== ash2l – Ash2-like, histone lysine methyltransferase complex subunit in Danio rerio ==

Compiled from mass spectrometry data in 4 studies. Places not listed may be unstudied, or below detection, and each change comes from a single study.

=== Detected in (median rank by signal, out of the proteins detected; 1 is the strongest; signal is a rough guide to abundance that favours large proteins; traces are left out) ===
sperm  #2500 of 4700 (1 study)
PAC2 cells  #3400 of 6400 (1 study)
atrium  #3700 of 5300 (1 study)
larval trunk  #3900 of 5700 (1 study)

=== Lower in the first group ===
day 28 (late stationary phase) vs day 4 (early exponential phase), in zebrafish PAC2 embryonic cell line cultured cells: 1.6-fold (n=3)